# Cricetulus griseus I79_009588 (Hepatoma-derived growth factor)

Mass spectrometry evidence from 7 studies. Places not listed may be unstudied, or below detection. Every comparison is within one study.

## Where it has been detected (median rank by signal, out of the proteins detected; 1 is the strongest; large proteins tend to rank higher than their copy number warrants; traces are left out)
• CHO-K1 cells [no. 360 of 3700 (4 studies, 160 to 940)]
• V79 cells [no. 500 of 2200 (1 study)]
• CHO-K1GS cells [no. 910 of 4700 (1 study)]

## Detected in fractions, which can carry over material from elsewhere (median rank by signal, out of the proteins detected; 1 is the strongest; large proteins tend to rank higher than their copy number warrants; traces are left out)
• CHO cells, culture medium [no. 300 of 1400 (1 study)]
• CHO cells, subcellular fractions pooled [no. 1000 of 4600 (1 study)]